== Arabidopsis thaliana At1g73620 Pathogenesis-related thaumatin superfamily protein ==

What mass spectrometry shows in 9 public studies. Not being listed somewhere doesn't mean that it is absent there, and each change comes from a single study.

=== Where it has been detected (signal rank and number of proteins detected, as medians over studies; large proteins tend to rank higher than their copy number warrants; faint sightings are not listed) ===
- root  no. 2500 of 7100 (4 studies, 1000 to 3900)
- leaf  no. 2500 of 4300 (1 study)
- shoot  no. 2800 of 5000 (2 studies, 2000 to 3700)

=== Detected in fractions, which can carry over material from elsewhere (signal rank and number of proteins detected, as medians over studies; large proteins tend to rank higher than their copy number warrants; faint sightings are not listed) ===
- rosette, apoplast  no. 220 of 820 (1 study)

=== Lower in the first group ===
- 150 mM NaCl for 2 days vs untreated, in Col-0, in seedlings of Arabidopsis thaliana Col-0: 3.4-fold (n=3)
- 150 mM NaCl for 2 days vs untreated, in bes1-D, in seedlings of Arabidopsis thaliana bes1-D mutant: 3.5-fold (n=3)
- nitrogen starvation vs control with nitrogen, in atg7 knockout, in Arabidopsis thaliana plants: quantified only in atg7 control (n=4)

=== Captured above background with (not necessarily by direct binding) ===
- pri-miR159a stem-loop RNA pull-down vs empty beads, in streptavidin bead pull-downs of nucleoplasmic extracts from aerial parts of 14-day-old Arabidopsis thaliana Col-0 plants: 2.6-fold (n=4)